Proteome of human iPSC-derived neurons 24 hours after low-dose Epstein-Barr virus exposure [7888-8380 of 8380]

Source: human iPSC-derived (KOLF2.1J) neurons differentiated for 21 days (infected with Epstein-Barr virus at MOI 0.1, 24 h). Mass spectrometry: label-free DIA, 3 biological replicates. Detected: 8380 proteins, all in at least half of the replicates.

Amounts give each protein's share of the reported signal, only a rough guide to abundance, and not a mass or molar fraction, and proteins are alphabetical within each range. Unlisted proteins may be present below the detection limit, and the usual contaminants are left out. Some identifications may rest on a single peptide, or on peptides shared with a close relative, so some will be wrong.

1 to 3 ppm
Gene,Protein
ACE,Angiotensin-converting enzyme
ADA,Adenosine deaminase
ADAMTS10,A disintegrin and metalloproteinase with thrombospondin motifs 10
AFF3,AF4/FMR2 family member 3
AMER3,APC membrane recruitment protein 3
ANKRD13C,Ankyrin repeat domain-containing protein 13C
ATF7/ATF2,Cyclic AMP-dependent transcription factor ATF-7
ATG4C,Cysteine protease ATG4C
B4GALT2,"Beta-1,4-galactosyltransferase 2"
B4GALT3,"Beta-1,4-galactosyltransferase 3"
BBS4,BBSome complex member BBS4
C1orf174,UPF0688 protein C1orf174
CDH8,Cadherin-8
CDK2AP1,Cyclin-dependent kinase 2-associated protein 1
CDYL,Chromodomain Y-like protein
CENPF,Centromere protein F
CHST2,Carbohydrate sulfotransferase 2
CILP2,Cartilage intermediate layer protein 2
CP,Ceruloplasmin
CRAMP1,Protein cramped-like
CRHR2,Corticotropin-releasing factor receptor 2
CSMD2,CUB and sushi domain-containing protein 2
CSRNP3,Cysteine/serine-rich nuclear protein 3
DENND5A,DENN domain-containing protein 5A
DHX33,ATP-dependent RNA helicase DHX33
DIS3L,DIS3-like exonuclease 1
DLL4,Delta-like protein 4
DNAJC12,DnaJ homolog subfamily C member 12
DNAL1,Dynein axonemal light chain 1
DSN1,Kinetochore-associated protein DSN1 homolog
DTWD2,tRNA-uridine aminocarboxypropyltransferase 2
DXO,Decapping and exoribonuclease protein
EAF1,ELL-associated factor 1
EVI5,Ecotropic viral integration site 5 protein homolog
FAHD2B,"Oxaloacetate tautomerase FAHD2B, mitochondrial"
FAM193B,Protein FAM193B
FBH1,F-box DNA helicase 1
FBXO11,F-box only protein 11
FGD5,"FYVE, RhoGEF and PH domain-containing protein 5"
FRMPD1,FERM and PDZ domain-containing protein 1
GFER,FAD-linked sulfhydryl oxidase ALR
GID4,Glucose-induced degradation protein 4 homolog
GLCE,D-glucuronyl C5-epimerase
GNG5,Guanine nucleotide-binding protein G(I)/G(S)/G(O) subunit gamma-5
GNPTG,N-acetylglucosamine-1-phosphotransferase subunit gamma
GOLIM4,Golgi integral membrane protein 4
GON4L/YY1AP1,GON-4-like protein
GPATCH2,G patch domain-containing protein 2
GPRIN2,G protein-regulated inducer of neurite outgrowth 2
HBEGF,Proheparin-binding EGF-like growth factor
HEATR5A,HEAT repeat-containing protein 5A
HLA-DQB1,"HLA class II histocompatibility antigen, DQ beta 1 chain"
IFI27L2,Interferon alpha-inducible protein 27-like protein 2
IFT22,Intraflagellar transport protein 22 homolog
IRF2BP2,Interferon regulatory factor 2-binding protein 2
IRS2,Insulin receptor substrate 2
JMJD1C,Probable JmjC domain-containing histone demethylation protein 2C
JRKL,Jerky protein homolog-like
KANSL3,KAT8 regulatory NSL complex subunit 3
KAT14,Cysteine-rich protein 2-binding protein
KBTBD8,Kelch repeat and BTB domain-containing protein 8
KCNIP1,A-type potassium channel modulatory protein KCNIP1
KIF23,Kinesin-like protein KIF23
LDLRAD3,Low-density lipoprotein receptor class A domain-containing protein 3
LIN7B,Protein lin-7 homolog B
LNX2,Ligand of Numb protein X 2
LPIN3,Phosphatidate phosphatase LPIN3
MAPKBP1,Mitogen-activated protein kinase-binding protein 1
MAVS,Mitochondrial antiviral-signaling protein
MED15,Mediator of RNA polymerase II transcription subunit 15
MEX3C,RNA-binding E3 ubiquitin-protein ligase MEX3C
NCOA3,Nuclear receptor coactivator 3
NCOA4,Nuclear receptor coactivator 4
NEPRO,Nucleolus and neural progenitor protein
NEU3,Sialidase-3
NID1,Nidogen-1
NLK,Serine/threonine-protein kinase NLK
NOL8,Nucleolar protein 8
NTNG1,Netrin-G1
NUDT6,Nucleoside diphosphate-linked moiety X motif 6
OMA1,"Metalloendopeptidase OMA1, mitochondrial"
PCDHB7,Protocadherin beta-7
PCNX1,Pecanex-like protein 1
PHC3,Polyhomeotic-like protein 3
PMS2P11,Putative postmeiotic segregation increased 2-like protein 11
PNCK,Calcium/calmodulin-dependent protein kinase type 1B
PNMA6A,Paraneoplastic antigen-like protein 6A
POLR3H,DNA-directed RNA polymerase III subunit RPC8
PPIC,Peptidyl-prolyl cis-trans isomerase C
PTPN6,Tyrosine-protein phosphatase non-receptor type 6
PYGO2,Pygopus homolog 2
RASSF4,Ras association domain-containing protein 4
RBIS,Ribosomal biogenesis factor
RELT,Tumor necrosis factor receptor superfamily member 19L
RFXAP,Regulatory factor X-associated protein
RNF168,E3 ubiquitin-protein ligase RNF168
RNLS,Renalase
RRAGD,Ras-related GTP-binding protein D
RTTN,Rotatin
SAMD10,Sterile alpha motif domain-containing protein 10
SDE2,Splicing regulator SDE2
SDHAF1,"Succinate dehydrogenase assembly factor 1, mitochondrial"
SENP1,Sentrin-specific protease 1
SETD1B,Histone-lysine N-methyltransferase SETD1B
SFMBT2,Scm-like with four MBT domains protein 2
SHARPIN,Sharpin
SINHCAF,SIN3-HDAC complex-associated factor
SLBP,Histone RNA hairpin-binding protein
SLC25A16,Solute carrier family 25 member 16
SLC26A11,Sodium-independent sulfate anion transporter
SLC29A3,Equilibrative nucleoside transporter 3
SLC38A9,Neutral amino acid transporter 9
SOCS2,Suppressor of cytokine signaling 2
SPAG5,Sperm-associated antigen 5
SPINDOC,Spindlin interactor and repressor of chromatin-binding protein
SPPL3,Signal peptide peptidase-like 3
SRD5A1,3-oxo-5-alpha-steroid 4-dehydrogenase 1
ST3GAL3,"CMP-N-acetylneuraminate-beta-1,4-galactoside alpha-2,3-sialyltransferase"
STBD1,Starch-binding domain-containing protein 1
SYT9,Synaptotagmin-9
TAF4,Transcription initiation factor TFIID subunit 4
TEPSIN,AP-4 complex accessory subunit Tepsin
TMEM59,Transmembrane protein 59
TMEM98,Transmembrane protein 98
TP53INP2,Tumor protein p53-inducible nuclear protein 2
TRIM5,Tripartite motif-containing protein 5
TRIP10,Cdc42-interacting protein 4
TRMT10A,tRNA methyltransferase 10 homolog A
TRNAU1AP,tRNA selenocysteine 1-associated protein 1
TSPAN6,Tetraspanin-6
TYSND1,Peroxisomal leader peptide-processing protease
UIMC1,BRCA1-A complex subunit RAP80
UNC79,Protein unc-79 homolog
UVSSA,UV-stimulated scaffold protein A
ZBED4,Zinc finger BED domain-containing protein 4
ZBTB37,Zinc finger and BTB domain-containing protein 37
ZNF106,Zinc finger protein 106
ZNF146,Zinc finger protein OZF
ZNF570/ZNF571/ZNF620/…,Zinc finger protein 570
ZNF704,Zinc finger protein 704
ZNHIT6,Box C/D snoRNA protein 1
ZNRD2,Protein ZNRD2
ZRSR2P1/ZRSR2,U2 small nuclear ribonucleoprotein auxiliary factor 35 kDa subunit-related protein 1

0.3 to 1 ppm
Gene,Protein
ABHD8,Protein ABHD8
ACP6,Lysophosphatidic acid phosphatase type 6
ADAT1,tRNA-specific adenosine deaminase 1
ADGRA3,Adhesion G protein-coupled receptor A3
AGA,N(4)-(beta-N-acetylglucosaminyl)-L-asparaginase
AGGF1,Angiogenic factor with G patch and FHA domains 1
AHI1,Jouberin
AMER1,APC membrane recruitment protein 1
AMOT,Angiomotin
ANAPC11,Anaphase-promoting complex subunit 11
ANKRD24,Ankyrin repeat domain-containing protein 24
ANLN,Anillin
AOX1,Aldehyde oxidase
AP5S1,AP-5 complex subunit sigma-1
ARHGAP10,Rho GTPase-activating protein 10
ARHGAP4,Rho GTPase-activating protein 4
ARHGAP9,Rho GTPase-activating protein 9
ARID4A,AT-rich interactive domain-containing protein 4A
ARK2N,Protein ARK2N
ASAP3,"Arf-GAP with SH3 domain, ANK repeat and PH domain-containing protein 3"
ASDURF,ASNSD1 upstream open reading frame protein
ATAD2,ATPase family AAA domain-containing protein 2
ATN1,Atrophin-1
ATP8B2,Phospholipid-transporting ATPase ID
ATXN1L,Ataxin-1-like
ATXN7L3,Ataxin-7-like protein 3
B3GALT2,"Beta-1,3-galactosyltransferase 2"
BAG3,BAG family molecular chaperone regulator 3
BCOR,BCL-6 corepressor
BEND7,BEN domain-containing protein 7
BICRAL,BRD4-interacting chromatin-remodeling complex-associated protein-like
BLOC1S6,Biogenesis of lysosome-related organelles complex 1 subunit 6
BOLA1,BolA-like protein 1
BTBD7,BTB/POZ domain-containing protein 7
C17orf100,Uncharacterized protein C17orf100
C1GALT1C1,C1GALT1-specific chaperone 1
CACNA1D/CACNA1F/CACNA1S/…,Voltage-dependent L-type calcium channel subunit alpha-1D
CCDC90B,"Coiled-coil domain-containing protein 90B, mitochondrial"
CCDC91,Coiled-coil domain-containing protein 91
CCNB1,G2/mitotic-specific cyclin-B1
CCNDBP1,Cyclin-D1-binding protein 1
CDK5R1,Cyclin-dependent kinase 5 activator 1
CDK5R2,Cyclin-dependent kinase 5 activator 2
CDK5RAP2,CDK5 regulatory subunit-associated protein 2
CENPH,Centromere protein H
CEP290,Centrosomal protein of 290 kDa
CEP57,Centrosomal protein of 57 kDa
CEP68,Centrosomal protein of 68 kDa
CEP85L,Centrosomal protein of 85 kDa-like
CFAP97,Cilia- and flagella-associated protein 97
CGREF1,Cell growth regulator with EF hand domain protein 1
CHCHD4,Mitochondrial intermembrane space import and assembly protein 40
CHTF8,Chromosome transmission fidelity protein 8 homolog
CLK4,Dual specificity protein kinase CLK4
CMTM4,CKLF-like MARVEL transmembrane domain-containing protein 4
COA5,Cytochrome c oxidase assembly factor 5
CRLF2,Cytokine receptor-like factor 2
CSRNP2,Cysteine/serine-rich nuclear protein 2
CUEDC2,CUE domain-containing protein 2
CXXC4,CXXC-type zinc finger protein 4
CYP4V2,Cytochrome P450 4V2
DALRD3,DALR anticodon-binding domain-containing protein 3
DGKH,Diacylglycerol kinase eta
DHRS4L2,Dehydrogenase/reductase SDR family member 4-like 2
DIXDC1,Dixin
DLG2,Disks large homolog 2
DLGAP1,Disks large-associated protein 1
DLL1,Delta-like protein 1
DNAJC18,DnaJ homolog subfamily C member 18
DNAJC25,DnaJ homolog subfamily C member 25
DPH7,Diphthine methyltransferase
DSCC1,Sister chromatid cohesion protein DCC1
E2F3,Transcription factor E2F3
E2F4,Transcription factor E2F4
E2F6,Transcription factor E2F6
EEF2KMT,Protein-lysine N-methyltransferase EEF2KMT
EFR3A,Protein EFR3 homolog A
EIF4EBP2,Eukaryotic translation initiation factor 4E-binding protein 2
EPS8,Epidermal growth factor receptor kinase substrate 8
EPX,Eosinophil peroxidase
ERCC6L,DNA excision repair protein ERCC-6-like
ERF,ETS domain-containing transcription factor ERF
ERICH1,Glutamate-rich protein 1
ESRRA,Steroid hormone receptor ERR1
ETV6,Transcription factor ETV6
FAM204A,Protein FAM204A
FANCA,Fanconi anemia group A protein
FANCG,Fanconi anemia group G protein
FBRSL1,Fibrosin-1-like protein
FEM1A,Protein fem-1 homolog A
FGD6,"FYVE, RhoGEF and PH domain-containing protein 6"
FOXP1,Forkhead box protein P1
FRAS1,Extracellular matrix organizing protein FRAS1
FRMPD3,FERM and PDZ domain-containing protein 3
FRS2/FRS3,Fibroblast growth factor receptor substrate 2
FSTL1,Follistatin-related protein 1
GINS1,DNA replication complex GINS protein PSF1
GINS3,DNA replication complex GINS protein PSF3
GJA1,Gap junction alpha-1 protein
GPATCH2L,G patch domain-containing protein 2-like
GPC3,Glypican-3
GPRASP3,G protein-coupled receptor associated sorting protein 3
GRIK4,"Glutamate receptor ionotropic, kainate 4"
GRIK5,"Glutamate receptor ionotropic, kainate 5"
GRIN2D,"Glutamate receptor ionotropic, NMDA 2D"
GSTM4,Glutathione S-transferase Mu 4
GZF1,GDNF-inducible zinc finger protein 1
H1-2,Histone H1.2
H1-6,Histone H1t
HCFC2,Host cell factor 2
HEXIM2,Protein HEXIM2
HIVEP2,Transcription factor HIVEP2
HNRNPA1L2,Heterogeneous nuclear ribonucleoprotein A1-like 2
HPDL,4-hydroxyphenylpyruvate dioxygenase-like protein
HPS5,BLOC-2 complex member HPS5
HVCN1,Voltage-gated hydrogen channel 1
IBTK,Inhibitor of Bruton tyrosine kinase
ICAM5,Intercellular adhesion molecule 5
IFT46,Intraflagellar transport protein 46 homolog
IL1RAP,Interleukin-1 receptor accessory protein
INAFM2,Putative transmembrane protein INAFM2
INTS12,Integrator complex subunit 12
INVS,Inversin
IRS1,Insulin receptor substrate 1
JAG1,Protein jagged-1
JARID2,Protein Jumonji
JRK,Jerky protein homolog
KAT2B,Histone acetyltransferase KAT2B
KAT6B,Histone acetyltransferase KAT6B
KCNT1,Potassium channel subfamily T member 1
KIAA0232,Uncharacterized protein KIAA0232
KIFC2,Kinesin-like protein KIFC2
KLHL14,Kelch-like protein 14
KLHL17,Kelch-like protein 17
LAMB2,Laminin subunit beta-2
LDLRAP1,Low density lipoprotein receptor adapter protein 1
LEPROT,Leptin receptor gene-related protein
LHFPL4,LHFPL tetraspan subfamily member 4 protein
LIN37,Protein lin-37 homolog
LIN9,Protein lin-9 homolog
LRP12,Low-density lipoprotein receptor-related protein 12
LRP3,Low-density lipoprotein receptor-related protein 3
LRP6,Low-density lipoprotein receptor-related protein 6
LZTS2,Leucine zipper putative tumor suppressor 2
MANBAL,Protein MANBAL
MAP3K1,Mitogen-activated protein kinase kinase kinase 1
MAP9,Microtubule-associated protein 9
MARVELD1,MARVEL domain-containing protein 1
MATCAP2,Putative tyrosine carboxypeptidase MATCAP2
MCFD2,Multiple coagulation factor deficiency protein 2
MCL1,Induced myeloid leukemia cell differentiation protein Mcl-1
MED26,Mediator of RNA polymerase II transcription subunit 26
MED31,Mediator of RNA polymerase II transcription subunit 31
MFAP2,Microfibrillar-associated protein 2
MGAT4A,"Alpha-1,3-mannosyl-glycoprotein 4-beta-N-acetylglucosaminyltransferase A"
MID2,Probable E3 ubiquitin-protein ligase MID2
MIDN,Midnolin
MIER3,Mesoderm induction early response protein 3
MMP16,Matrix metalloproteinase-16
MMS22L,Protein MMS22-like
MPPE1,Metallophosphoesterase 1
MYT1L,Myelin transcription factor 1-like protein
NAT8L,N-acetylaspartate synthetase
NBEAL2,Neurobeachin-like protein 2
NFKBIB,NF-kappa-B inhibitor beta
NFKBIL1,NF-kappa-B inhibitor-like protein 1
NIPA2,Magnesium transporter NIPA2
NKAPD1,Uncharacterized protein NKAPD1
NOL3,Nucleolar protein 3
NPM2,Nucleoplasmin-2
NSRP1,Nuclear speckle splicing regulatory protein 1
NUFIP1,FMR1-interacting protein NUFIP1
OFD1,Centriole and centriolar satellite protein OFD1
OGFOD2,2-oxoglutarate and iron-dependent oxygenase domain-containing protein 2
ONECUT1,Hepatocyte nuclear factor 6
OPLAH,5-oxoprolinase
OTUD3,OTU domain-containing protein 3
PABPC1L2A,Polyadenylate-binding protein 1-like 2
PAG1,Phosphoprotein associated with glycosphingolipid-enriched microdomains 1
PAQR7,Membrane progestin receptor alpha
PCDH19,Protocadherin-19
PCGF3,Polycomb group RING finger protein 3
PDE4A,"3',5'-cyclic-AMP phosphodiesterase 4A"
PHC1,Polyhomeotic-like protein 1
PHF21B,PHD finger protein 21B
PHLPP1,PH domain leucine-rich repeat-containing protein phosphatase 1
PHYH,"Phytanoyl-CoA dioxygenase, peroxisomal"
PIBF1,Progesterone-induced-blocking factor 1
PIGN,GPI ethanolamine phosphate transferase 1
PIK3AP1,Phosphoinositide 3-kinase adapter protein 1
PLD2,Phospholipase D2
PLEKHM3,Pleckstrin homology domain-containing family M member 3
PLS1,Plastin-1
PNMA2,Paraneoplastic antigen Ma2
POLR2M,DNA-directed RNA polymerase II subunit GRINL1A
POM121,Nuclear envelope pore membrane protein POM 121
PPP2R5A,Serine/threonine-protein phosphatase 2A 56 kDa regulatory subunit alpha isoform
PRDM15,PR domain zinc finger protein 15
PROM1,Prominin-1
RAB26,Ras-related protein Rab-26
RANBP10,Ran-binding protein 10
RAPGEFL1,Rap guanine nucleotide exchange factor-like 1
RARA,Retinoic acid receptor alpha
RASGRF2,Ras-specific guanine nucleotide-releasing factor 2
RBL2,Retinoblastoma-like protein 2
RECK,Reversion-inducing cysteine-rich protein with Kazal motifs
RELL1,RELT-like protein 1
RFXANK,DNA-binding protein RFXANK
RHBDD1,Rhomboid-related protein 4
RHOBTB3,Rho-related BTB domain-containing protein 3
RHPN2,Rhophilin-2
RIPK2,Receptor-interacting serine/threonine-protein kinase 2
RLIG1,RNA ligase 1
RMDN2,Regulator of microtubule dynamics protein 2
RMI1,RecQ-mediated genome instability protein 1
RNASEH1,Ribonuclease H1
RNF11,RING finger protein 11
RNF112,RING finger protein 112
RNF167,E3 ubiquitin-protein ligase RNF167
RNF169,E3 ubiquitin-protein ligase RNF169
RPAIN,RPA-interacting protein
RSAD1,"Radical S-adenosyl methionine domain-containing protein 1, mitochondrial"
SCAMP2,Secretory carrier-associated membrane protein 2
SENP5,Sentrin-specific protease 5
SETD5,Histone-lysine N-methyltransferase SETD5
SGCD,Delta-sarcoglycan
SH2D5,SH2 domain-containing protein 5
SHD,SH2 domain-containing adapter protein D
SHKBP1,SH3KBP1-binding protein 1
SIMC1,SUMO-interacting motif-containing protein 1
SIPA1L1,Signal-induced proliferation-associated 1-like protein 1
SLC10A4,Sodium/bile acid cotransporter 4
SLC12A4,Solute carrier family 12 member 4
SLC19A3,Thiamine transporter 2
SLC41A2,Solute carrier family 41 member 2
SLITRK5,SLIT and NTRK-like protein 5
SMIM10/SMIM10L2B/SMIM10L2A,Small integral membrane protein 10
SMIM13,Small integral membrane protein 13
SNAPC3,snRNA-activating protein complex subunit 3
SNX10,Sorting nexin-10
SNX32,Sorting nexin-32
SP2,Transcription factor Sp2
SP4,Transcription factor Sp4
SPAG1,Sperm-associated antigen 1
SPICE1,Spindle and centriole-associated protein 1
SPNS2,Sphingosine-1-phosphate transporter SPNS2
SPRED1,"Sprouty-related, EVH1 domain-containing protein 1"
SPSB4,SPRY domain-containing SOCS box protein 4
SRRM3,Serine/arginine repetitive matrix protein 3
ST6GALNAC5,"Alpha-N-acetylgalactosaminide alpha-2,6-sialyltransferase 5"
STK16,Serine/threonine-protein kinase 16
STK32B,Serine/threonine-protein kinase 32B
STN1,CST complex subunit STN1
SUPT7L,STAGA complex 65 subunit gamma
SYT12,Synaptotagmin-12
TAF1A,TATA box-binding protein-associated factor RNA polymerase I subunit A
TENT2,Poly(A) RNA polymerase GLD2
TH,Tyrosine 3-monooxygenase
THAP9,DNA transposase THAP9
TM7SF3,Transmembrane 7 superfamily member 3
TMEM134,Transmembrane protein 134
TMEM14B/TMEM14DP,Transmembrane protein 14B
TMEM175,Endosomal/lysosomal proton channel TMEM175
TMEM185B/TMEM185A,Transmembrane protein 185B
TMEM237,Transmembrane protein 237
TMTC2,Protein O-mannosyl-transferase TMTC2
TNFAIP2,Tumor necrosis factor alpha-induced protein 2
TNRC6A,Trinucleotide repeat-containing gene 6A protein
TOR1AIP2,"Torsin-1A-interacting protein 2, isoform IFRG15"
TRDMT1,tRNA (cytosine(38)-C(5))-methyltransferase
TRIM39,E3 ubiquitin-protein ligase TRIM39
TRIM41,E3 ubiquitin-protein ligase TRIM41
TTC12,Tetratricopeptide repeat protein 12
TUBE1,Tubulin epsilon chain
TUBGCP5,Gamma-tubulin complex component 5
TXNIP,Thioredoxin-interacting protein
UBIAD1,UbiA prenyltransferase domain-containing protein 1
UBXN8,UBX domain-containing protein 8
UTP23,rRNA-processing protein UTP23 homolog
UTS2B,Urotensin-2B
VSTM2A,V-set and transmembrane domain-containing protein 2A
VSTM4,V-set and transmembrane domain-containing protein 4
WDR83,WD repeat domain-containing protein 83
WIPF3,WAS/WASL-interacting protein family member 3
WSCD1,Sialate:O-sulfotransferase 1
WTIP,Wilms tumor protein 1-interacting protein
XYLB,Xylulose kinase
YBX3,Y-box-binding protein 3
ZBTB11,Zinc finger and BTB domain-containing protein 11
ZBTB40,Zinc finger and BTB domain-containing protein 40
ZBTB48,Zinc finger and BTB domain-containing protein 48
ZDHHC8,Palmitoyltransferase ZDHHC8
ZFAND3,AN1-type zinc finger protein 3
ZFHX3,Zinc finger homeobox protein 3
ZFP82,Zinc finger protein 82 homolog
ZFP90/ZNF436,Zinc finger protein 90 homolog
ZNF131,Zinc finger protein 131
ZNF134,Zinc finger protein 134
ZNF174,Zinc finger protein 174
ZNF197,Zinc finger protein 197
ZNF234/ZNF225/ZNF226/…,Zinc finger protein 234
ZNF235/ZNF697,Zinc finger protein 235
ZNF260,Zinc finger protein 260
ZNF277,Zinc finger protein 277
ZNF282/ZNF398/ZNF783/…,Zinc finger protein 282
ZNF286A/ZNF286B,Zinc finger protein 286A
ZNF3,Zinc finger protein 3
ZNF33A,Zinc finger protein 33A
ZNF385A,Zinc finger protein 385A
ZNF417/ZNF776/ZNF418/…,Zinc finger protein 417
ZNF432,Zinc finger protein 432
ZNF436,Zinc finger protein 436
ZNF467,Zinc finger protein 467
ZNF483,Zinc finger protein 483
ZNF521,Zinc finger protein 521
ZNF540,Zinc finger protein 540
ZNF646,Zinc finger protein 646
ZNF649,Zinc finger protein 649
ZNF655,Zinc finger protein 655
ZNF658B/ZNF329/ZNF658/…,Zinc finger protein 658B
ZNF660,Zinc finger protein 660
ZNF696,Zinc finger protein 696
ZNF71,Endothelial zinc finger protein induced by tumor necrosis factor alpha
ZNF711,Zinc finger protein 711
ZNF740,Zinc finger protein 740
ZNF772/ZNF211/ZNF418/…,Zinc finger protein 772
ZNF773/ZNF419,Zinc finger protein 773
ZNF778/ZNF121/ZNF354B,Zinc finger protein 778
ZNF782/ZSCAN29,Zinc finger protein 782
ZNF827,Zinc finger protein 827
ZNF93/ZNF253,Zinc finger protein 93
ZSCAN2,Zinc finger and SCAN domain-containing protein 2
ZSCAN21,Zinc finger and SCAN domain-containing protein 21

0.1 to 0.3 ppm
Gene,Name
ABITRAM,Protein Abitram
ARHGEF3,Rho guanine nucleotide exchange factor 3
CASP2,Caspase-2
CSMD1,CUB and sushi domain-containing protein 1
DTX1,E3 ubiquitin-protein ligase DTX1
FBXL7,F-box/LRR-repeat protein 7
GNG7,Guanine nucleotide-binding protein G(I)/G(S)/G(O) subunit gamma-7
GPBP1,Vasculin
PGGHG,Protein-glucosylgalactosylhydroxylysine glucosidase
SETDB2,Histone-lysine N-methyltransferase SETDB2
SHQ1,Protein SHQ1 homolog
SRFBP1,Serum response factor-binding protein 1
ST3GAL6,"Type 2 lactosamine alpha-2,3-sialyltransferase"
ZBTB45,Zinc finger and BTB domain-containing protein 45
ZFP1/ZNF248/ZNF140,Zinc finger protein 1 homolog
ZNF112,Zinc finger protein 112
ZNF385D,Zinc finger protein 385D